ZMO0926, Mammalian cell entry related domain protein in Zymomonas mobilis

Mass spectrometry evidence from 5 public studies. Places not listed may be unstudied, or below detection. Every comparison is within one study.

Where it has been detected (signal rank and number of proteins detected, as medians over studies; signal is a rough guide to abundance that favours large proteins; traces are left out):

  cultured cells — #870 of 1500 (5 studies, 760 to 910)

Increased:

  cellobiose-adapted growth vs glucose growth — cell pellets of Zymomonas mobilis ZM4 expressing Caulobacter crescentus glycosyl hydrolase GH3 — 1.8× (n=3)
  aerobic vs anaerobic growth, rich medium, stationary phase — Zymomonas mobilis ZM4 cells grown in rich medium with glucose — 2× (n=3)

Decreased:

  100% hydrolysate vs minimal medium — Zymomonas mobilis ZM4 cultures grown anaerobically — 1.7× (n=3)
  0.15 M isobutanol vs untreated minimal medium — Zymomonas mobilis ZM4 cultures grown anaerobically — 1.8× (n=4)